Title: Total proteome of human K562 cells extracted with SDS before heat shock (rows 1–323 of 6139)

K562 chronic myeloid leukaemia cells grown in light SILAC medium were switched to heavy medium shortly before the experiment, so light-labelled proteins are those made earlier. They were lysed in the strong detergent SDS before any heat or mock treatment. SDS solubilises aggregates and chromatin, so this sample approximates the total amount of each pre-existing protein.

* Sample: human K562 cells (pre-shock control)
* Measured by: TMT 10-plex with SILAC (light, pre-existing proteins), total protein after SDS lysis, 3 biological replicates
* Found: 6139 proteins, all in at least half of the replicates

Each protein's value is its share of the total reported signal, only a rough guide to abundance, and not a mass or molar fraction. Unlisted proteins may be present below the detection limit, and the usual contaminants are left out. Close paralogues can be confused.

1. PRKDC  0.35%
2. AHNAK  0.34%
3. DYNC1H1  0.32%
4. EEF2  0.31%
5. ENO1  0.31%
6. HSPA8  0.31%
7. NCL  0.29%
8. FASN  0.28%
9. EEF1A1  0.25%
10. HSP90AA1  0.24%
11. TPR  0.23%
12. HNRNPU  0.23%
13. CCT8  0.23%
14. VCL  0.22%
15. STIP1  0.22%
16. HSP90AB1  0.22%
17. MKI67  0.22%
18. FLNA  0.21%
19. HSPD1  0.21%
20. PARP1  0.21%
21. GCN1  0.2%
22. H4C1  0.2%
23. EPRS1  0.2%
24. TLN1  0.19%
25. NPM1  0.19%
26. PLEC  0.19%
27. SSB  0.19%
28. HSPA5  0.19%
29. HNRNPM  0.19%
30. LRPPRC  0.18%
31. HSPA9  0.18%
32. HSPA4  0.18%
33. SNRNP200  0.17%
34. PDCD6IP  0.17%
35. PA2G4  0.17%
36. MACF1  0.17%
37. MYH9  0.17%
38. HNRNPA2B1  0.16%
39. TOP2A  0.16%
40. ALDOA  0.16%
41. RPS3  0.16%
42. RPS5  0.16%
43. MAP4  0.16%
44. NUMA1  0.16%
45. VCP  0.16%
46. RPL5  0.16%
47. SFPQ  0.15%
48. CKAP5  0.15%
49. CCT5  0.15%
50. LMNA  0.15%
51. PKM  0.15%
52. PPIA  0.15%
53. SND1  0.15%
54. DDX21  0.15%
55. LMNB1  0.15%
56. VIM  0.15%
57. CLTC  0.15%
58. MSN  0.15%
59. CCT2  0.15%
60. PGK1  0.15%
61. PDIA3  0.15%
62. HSP90B1  0.14%
63. PRPF8  0.14%
64. P4HB  0.14%
65. HNRNPK  0.14%
66. DIAPH1  0.14%
67. XRCC6  0.14%
68. UBR4  0.14%
69. ACLY  0.14%
70. MYH10  0.14%
71. ATP5F1A  0.13%
72. DHX9  0.13%
73. EIF4G1  0.13%
74. EEF1G  0.13%
75. NONO  0.13%
76. TCOF1  0.13%
77. RAD50  0.13%
78. YARS1  0.13%
79. TOP1  0.13%
80. HNRNPC  0.13%
81. FLNB  0.13%
82. CKB  0.12%
83. EIF3A  0.12%
84. NUDC  0.12%
85. SERBP1  0.12%
86. CCT4  0.12%
87. MDH2  0.12%
88. CCT3  0.12%
89. AARS1  0.12%
90. ANXA1  0.12%
91. RPS3A  0.12%
92. GART  0.12%
93. TCP1  0.12%
94. SPTA1  0.12%
95. MSH6  0.12%
96. CCT7  0.12%
97. KRT8  0.12%
98. MCM6  0.12%
99. PDIA4  0.12%
100. ANXA2  0.11%
101. RPS4X  0.11%
102. LARS1  0.11%
103. RANBP2  0.11%
104. EIF5B  0.11%
105. CSDE1  0.11%
106. COPA  0.11%
107. KPNB1  0.11%
108. RRBP1  0.11%
109. SMC1A  0.11%
110. TRIM28  0.11%
111. RPL4  0.11%
112. HADHA  0.11%
113. IMMT  0.11%
114. MATR3  0.11%
115. RPS9  0.11%
116. GMPS  0.11%
117. CLIC1  0.11%
118. IARS1  0.11%
119. NOLC1  0.11%
120. MAP1B  0.1%
121. TALDO1  0.1%
122. CCT6A  0.1%
123. HSPH1  0.1%
124. LDHB  0.1%
125. IQGAP1  0.1%
126. RPL10  0.1%
127. SMC2  0.1%
128. DDX5  0.1%
129. PGD  0.1%
130. YWHAE  0.1%
131. RPL3  0.1%
132. CFL1  0.099%
133. MTREX  0.099%
134. KIF5B  0.098%
135. ACTN4  0.097%
136. UBA1  0.097%
137. RIF1  0.096%
138. MDN1  0.096%
139. AK2  0.096%
140. TARS1  0.095%
141. RPL6  0.095%
142. TUFM  0.095%
143. NAT10  0.095%
144. HSPA1B  0.094%
145. SMC3  0.094%
146. SYNCRIP  0.094%
147. MCM3  0.094%
148. PHB2  0.093%
149. NAA15  0.093%
150. NUP214  0.093%
151. HNRNPA1  0.093%
152. SUPT16H  0.093%
153. KTN1  0.093%
154. ATIC  0.092%
155. XRCC5  0.092%
156. CAD  0.091%
157. ACIN1  0.091%
158. DDB1  0.091%
159. XPO1  0.09%
160. MCM4  0.09%
161. KHSRP  0.089%
162. IGF2BP1  0.089%
163. MTHFD1  0.089%
164. MCM7  0.089%
165. HYOU1  0.089%
166. TOP2B  0.089%
167. THRAP3  0.088%
168. RARS1  0.088%
169. SF3B1  0.088%
170. MDH1  0.088%
171. RUVBL2  0.088%
172. ACACA  0.088%
173. LCP1  0.087%
174. ATP1A1  0.087%
175. IGF2R  0.086%
176. VARS  0.085%
177. EIF3CL  0.085%
178. ILF3  0.085%
179. RPS8  0.085%
180. PSMD11  0.085%
181. OLA1  0.085%
182. SMCHD1  0.085%
183. GARS1  0.085%
184. SPTBN1  0.085%
185. HNRNPR  0.085%
186. RPS2  0.085%
187. LARP1  0.084%
188. TKT  0.084%
189. RPS11  0.084%
190. RPL23A  0.084%
191. TPI1  0.084%
192. TOMM70  0.083%
193. CACYBP  0.083%
194. CAP1  0.083%
195. NASP  0.083%
196. RPLP0  0.083%
197. PSMD2  0.083%
198. KRT18  0.083%
199. PSMC1  0.082%
200. FKBP4  0.082%
201. THOC2  0.082%
202. FH  0.081%
203. ABCF1  0.081%
204. SLK  0.08%
205. SMC4  0.08%
206. YWHAZ  0.08%
207. PSMD3  0.08%
208. HDLBP  0.08%
209. CSE1L  0.08%
210. DNMT1  0.08%
211. ATP2A2  0.079%
212. SMARCA5  0.079%
213. NUP93  0.079%
214. KARS1  0.078%
215. EIF4A1  0.078%
216. TMPO  0.078%
217. BAZ1B  0.078%
218. CAND1  0.078%
219. ATP5F1B  0.078%
220. RPL12  0.077%
221. USP7  0.077%
222. DDX1  0.076%
223. RBM28  0.076%
224. GTF2I  0.076%
225. RPL7A  0.075%
226. MARS1  0.075%
227. SF3B2  0.075%
228. SET  0.075%
229. G6PD  0.075%
230. DEK  0.075%
231. SRRT  0.075%
232. NUP205  0.075%
233. DNAJC7  0.074%
234. DARS1  0.074%
235. IMPDH2  0.074%
236. BCLAF1  0.074%
237. EXOSC10  0.074%
238. RPL7  0.073%
239. SOD1  0.073%
240. HUWE1  0.073%
241. RANBP1  0.072%
242. EIF4G2  0.072%
243. DDX18  0.072%
244. PRDX6  0.072%
245. FSCN1  0.072%
246. LMNB2  0.072%
247. NSUN2  0.071%
248. PABPC4  0.071%
249. DHX15  0.071%
250. RAN  0.07%
251. PABPC1  0.07%
252. PSMC5  0.07%
253. TRAP1  0.07%
254. MCM5  0.07%
255. EIF4B  0.07%
256. NUP210  0.07%
257. ASNS  0.069%
258. DDX23  0.069%
259. NME1  0.069%
260. NOP58  0.069%
261. EZR  0.069%
262. USO1  0.069%
263. CANX  0.069%
264. EIF3J  0.068%
265. HNRNPF  0.068%
266. ABCE1  0.067%
267. RSL1D1  0.067%
268. DCTN1  0.067%
269. EFTUD2  0.067%
270. MCM2  0.067%
271. CHD4  0.067%
272. RPS6  0.067%
273. ADAR  0.066%
274. DDX46  0.066%
275. RPN1  0.066%
276. GOT2  0.066%
277. RPL13A  0.066%
278. RTCB  0.065%
279. PPM1G  0.065%
280. ESYT1  0.065%
281. FUBP1  0.065%
282. FARSB  0.065%
283. COPB1  0.065%
284. SRP68  0.065%
285. SF3A1  0.065%
286. GDI2  0.065%
287. NOP56  0.064%
288. PRRC2C  0.064%
289. BZW2  0.063%
290. DKC1  0.063%
291. SRSF1  0.063%
292. IGF2BP3  0.063%
293. RPS27A  0.063%
294. EBNA1BP2  0.063%
295. POLR2A  0.063%
296. ZC3H15  0.063%
297. ACO2  0.063%
298. MSH2  0.062%
299. RPA1  0.062%
300. CALR  0.062%
301. EIF3L  0.062%
302. BZW1  0.062%
303. PPA1  0.062%
304. MLLT4  0.062%
305. RPL24  0.062%
306. FERMT3  0.062%
307. PSMD1  0.062%
308. LDHA  0.061%
309. PRMT1  0.061%
310. GSTP1  0.061%
311. SF3B3  0.061%
312. PSMC2  0.061%
313. MTDH  0.061%
314. HEATR1  0.061%
315. EIF3G  0.06%
316. ADH5  0.06%
317. ANK1  0.06%
318. PPIB  0.06%
319. LETM1  0.06%
320. GEMIN5  0.06%
321. NCAPD2  0.06%
322. TAGLN2  0.06%
323. LONP1  0.06%

Values are each protein's share of the total signal in the sample, not absolute amounts. Unlike a mild-detergent extract, this lysate includes abundant chromatin-bound and nuclear-matrix proteins such as histone H4, MKI67, TOP2A, NUMA1 and lamin A/C, alongside the usual glycolytic enzymes, translation factors and chaperones. Very large proteins like PRKDC, AHNAK and DYNC1H1 may be ranked above their molar amount, because summed reporter signal scales with the number of peptides detected.